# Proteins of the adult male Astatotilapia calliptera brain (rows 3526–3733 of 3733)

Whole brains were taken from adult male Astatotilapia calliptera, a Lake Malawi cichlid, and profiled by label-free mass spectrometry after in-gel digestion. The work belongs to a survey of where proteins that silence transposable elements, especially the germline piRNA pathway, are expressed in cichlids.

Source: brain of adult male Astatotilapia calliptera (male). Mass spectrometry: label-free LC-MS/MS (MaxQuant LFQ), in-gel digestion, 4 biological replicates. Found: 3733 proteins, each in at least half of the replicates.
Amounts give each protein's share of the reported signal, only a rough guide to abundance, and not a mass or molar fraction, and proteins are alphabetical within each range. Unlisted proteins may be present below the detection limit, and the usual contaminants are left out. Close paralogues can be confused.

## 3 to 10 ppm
gene_or_accession	description
aars2	alanyl-tRNA synthetase 2, mitochon
adcy5	adenylate cyclase 5
adgrb3	adhesion G protein-coupled r
agt	angiotensinogen
aip	aryl hydrocarbon receptor intera
akt3b	v-akt murine thymoma viral onc
alg9	alpha-1,2-mannosyltransferase A
amer2	APC membrane recruitment protei
arl6	ADP-ribosylation factor-like pr
arrdc1b	arrestin domain containing 1
asns	asparagine synthetase (glutamin
aspg	asparaginase
atl3	atlastin-3-like
banf1	barrier to autointegration fac
bcl2b	BCL2 apoptosis regulator
C11orf68	chromosome 3 C11orf68 homolog
c2cd5	C2 calcium dependent domain con
cab39l1	calcium-binding protein 39-l
camsap2a	calmodulin regulated spect
casc4	cancer susceptibility 4
ccar1	cell division cycle and apopto
ccs	copper chaperone for superoxide d
CELF2	CUGBP Elav-like family member 2
cfap126	cilia and flagella associate
chtopa	chromatin target of PRMT1
cntn3b	contactin-3-like
crtc1a	CREB-regulated transcription
crybb1l2	beta-crystallin B1-like
CUL5	cullin-5-like
cyp19a1a	aromatase
dao.2	D-amino-acid oxidase, tandem d
ddi2	DNA damage inducible 1 homolog 2
dgkzb	diacylglycerol kinase zeta-like
dhrs1	dehydrogenase/reductase (SDR f
dpcd	protein DPCD-like
dut	deoxyuridine triphosphatase
eif4eb	eukaryotic translation initi
EIF4G1	eukaryotic translation initia
elp3	elongator acetyltransferase co
ENSACLP00000000800.1	inactive dipeptidyl peptidase 10-like
ENSACLP00000003629.1	
ENSACLP00000006201.1	mitochondrial glycine transporter B-like
ENSACLP00000006281.1	
ENSACLP00000011544.1	
ENSACLP00000014451.1	serine/threonine-protein kinase TAO2-like
ENSACLP00000014641.1	ataxin-2-like protein
ENSACLP00000016490.1	protein tyrosine phosphatase receptor type D
ENSACLP00000020359.1	
ENSACLP00000024743.1	heme binding protein 1
ENSACLP00000025880.1	glutamine rich 2
ENSACLP00000025943.1	gamma-aminobutyric acid receptor subunit pi-like
ENSACLP00000026212.1	
ENSACLP00000031094.1	uncharacterized oxidoreductase At1g06690, chlor
ENSACLP00000038334.1	
ENSACLP00000041468.1	SEC16 homolog A, endoplasmic reticulum export fac
erap1b	endoplasmic reticulum aminope
ero1a	endoplasmic reticulum oxidoreduct
exosc7	exosome component 7
fam210ab	family with sequence similari
fbxo45	F-box protein 45
fkbp4	FKBP prolyl isomerase 4
fuca2	alpha-L-fucosidase 2
fundc1	FUN14 domain-containing prot
gabra5	gamma-aminobutyric acid (GAB
GGACT	gamma-glutamylaminecyclotrans
glmna	glomulin, FKBP associated prot
gnsb	N-acetylglucosamine-6-sulfatase-l
golga3	golgin A3
grm1a	glutamate metabotropic receptor
grm4	glutamate metabotropic receptor 4
HNRNPLL	heterogeneous nuclear ribonu
ifi30	gamma-interferon-inducible ly
itgb3a	integrin beta 3a
itpr1b	inositol 1,4,5-trisphosphate
KCNAB3	voltage-gated potassium chan
kcnma1a	potassium calcium-activated
kcnq2b	potassium voltage-gated channel
lamc1	laminin, gamma 1
limch1a	LIM and calponin homology do
lingo2a	leucine-rich repeat and immuno
lman2la	VIP36-like protein
lpp	lipoma-preferred partner homolo
lrch1	leucine rich repeats and calponi
luc7l	LUC7-like (S. cerevisiae)
m6pr	mannose-6-phosphate receptor, c
mettl26	methyltransferase like 26
mindy3	MINDY lysine 48 deubiquitina
mob2a	MOB kinase activator 2
mpp3b	MAGUK p55 subfamily member 3-l
mrpl12	mitochondrial ribosomal prote
mta2	metastasis associated 1 family mem
mtrex	Mtr4 exosome RNA helicase
myo1ca	myosin Ic, paralog a
myom2a	myomesin 2a
MYOZ1	myozenin 1
npm3	nucleophosmin/nucleoplasmin 3
numb	NUMB endocytic adaptor protein
NUP54	nucleoporin 54
nup88	nucleoporin 88
pabpc1b	polyadenylate-binding prote
pak2b	p21 (RAC1) activated kinase 2
pex19	peroxisomal biogenesis factor 1
pgm2l1	phosphoglucomutase 2 like 1
phactr2	phosphatase and actin regula
pigk	phosphatidylinositol glycan anch
pik3r4	phosphoinositide-3-kinase, r
PIP5K1C	phosphatidylinositol 4-phosp
PLBD2	phospholipase B domain contain
polr2gl	RNA polymerase II subunit G
prph	peripherin
psd2	pleckstrin and Sec7 domain cont
ptpra	protein tyrosine phosphatase r
r3hdm2	R3H domain containing 2
RAB31	RAB31, member RAS oncogene fam
rab33a	ras-related protein Rab-33A-li
rabgef1	RAB guanine nucleotide exch
rassf2a	Ras association domain fami
renbp	renin binding protein
rgs7bpa	regulator of G protein sign
rims3	regulating synaptic membrane e
rnf41	ring finger protein 41
robo2	roundabout, axon guidance recep
rps6ka4	ribosomal protein S6 kinase
rps6ka5	ribosomal protein S6 kinase
rpz2	uncharacterized LOC113015356
rsu1	Ras suppressor protein 1
sec23b	protein transport protein Sec23
serhl	serine hydrolase like
sez6l	seizure related 6 homolog like
shank1	SH3 and multiple ankyrin repeat
si:ch211-130m23.3	single stranded D
slc12a9	solute carrier family 12 mem
slc4a10b	sodium-driven chloride bic
snrpb2	small nuclear ribonucleoprotein p
snw1	SNW domain containing 1
snx7	sorting nexin 7
sorbs2a	sorbin and SH3 domain contain
srpra	SRP receptor subunit alpha
srrt	serrate, RNA effector molecule
ssuh2rs1	protein SSUH2 homolog
stk39	serine/threonine kinase 39
supt6h	SPT6 homolog, histone chaper
TCERG1	transcription elongation regu
tfcp2	transcription factor CP2
tkfc	triokinase and FMN cyclase
tprkb	TP53RK binding protein
trhde.2	thyrotropin releasing hormo
trim36	tripartite motif containing
tubgcp2	tubulin gamma complex associat
usp11	ubiquitin specific peptidase 11
vps33a	VPS33A core subunit of CORVET
wdfy3	WD repeat and FYVE domain con
wdr45	WD repeat domain 45
wdr91	WD repeat domain 91
xrcc5	X-ray repair cross complement
xrcc6	X-ray repair cross complementi
yars2	tyrosyl-tRNA synthetase 2
YTHDF1	YTH N6-methyladenosine RNA bin
YY1	YY1 transcription factor a
zcchc8	zinc finger CCHC-type contai

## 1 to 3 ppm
id	name
armc4	armadillo repeat containing 4
asb1	ankyrin repeat and SOCS box pr
atp6v1e1a	ATPase H+ transporting V1 s
cox15	cytochrome c oxidase assembly
ctnnbl1	catenin beta like 1
dcakd	dephospho-CoA kinase domain co
dpp7	dipeptidyl peptidase 7
ENSACLP00000000885.1	
ENSACLP00000004755.1	LIM domain and actin-binding protein 1-like
ENSACLP00000005631.1	
ENSACLP00000012680.1	dnaJ homolog subfamily C member 7-like
ENSACLP00000017874.1	equilibrative nucleoside transporter 2-like
ENSACLP00000020263.1	
ENSACLP00000025665.1	
ENSACLP00000030617.1	ryanodine receptor 1b (skeletal)
ENSACLP00000036204.1	CD97 antigen-like
ero1b	endoplasmic reticulum oxidored
gbf1	golgi brefeldin A resistant gua
hdac8	phosphorylase kinase regulatory
ik	IK cytokine
LPCAT1	lysophosphatidylcholine acyltr
mrc1b	macrophage mannose receptor 1-
mtmr7a	myotubularin related protein
myom1a	myomesin 1a (skelemin)
MYOM2	myomesin-2-like
ncbp2	nuclear cap binding protein s
nf1a	neurofibromin 1b
ngly1	N-glycanase 1
nucb2a	nucleobindin-2-like
nup160	nucleoporin 160
nup85	nucleoporin 85
pdlim3a	PDZ and LIM domain 3
pfkmb	ATP-dependent 6-phosphofructoki
rapgef1b	Rap guanine nucleotide excha
rbbp5	RB binding protein 5, histone
rgs12b	regulator of G protein signalin
rnf123	ring finger protein 123
ryr3	ryanodine receptor 3
SAMD14	sterile alpha motif domain contain
sap18	Sin3A associated protein 18
SLITRK1	SLIT and NTRK like family me
SPAG9	C-Jun-amino-terminal kinase-int
stk24a	serine/threonine-protein kina
syt9a	synaptotagmin-9-like
tecpr1a	tectonin beta-propeller repe
tom1	target of Myb protein 1-like
TRIM67	tripartite motif containing
wasf3b	WASP family member 3b